Title: PIP1-1 (Aquaporin PIP1-1) in Oryza sativa

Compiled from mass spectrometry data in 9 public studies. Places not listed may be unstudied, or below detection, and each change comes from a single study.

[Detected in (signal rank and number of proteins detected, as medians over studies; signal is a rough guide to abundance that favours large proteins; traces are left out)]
- shoot: rank 430 of 4300 (1 study)
- shoot (Oryza sativa with Rhizoctonia solani): rank 460 of 4300 (1 study)
- leaf: rank 780 of 6200 (7 studies, 260 to 6000)
- seedling: rank 950 of 4200 (1 study)
- seed: rank 1300 of 6000 (1 study)
- leaf (Oryza sativa with Magnaporthe oryzae): rank 940 of 2300 (1 study)

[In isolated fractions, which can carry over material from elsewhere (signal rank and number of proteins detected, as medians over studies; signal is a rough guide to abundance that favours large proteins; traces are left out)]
- shoot, extracellular vesicles: rank 37 of 3900 (1 study)
- shoot, extracellular vesicles (Oryza sativa with Rhizoctonia solani): rank 80 of 3300 (1 study)

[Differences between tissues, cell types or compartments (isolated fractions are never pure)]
- seed vs leaf — Oryza sativa — 1.8-fold lower (n=3)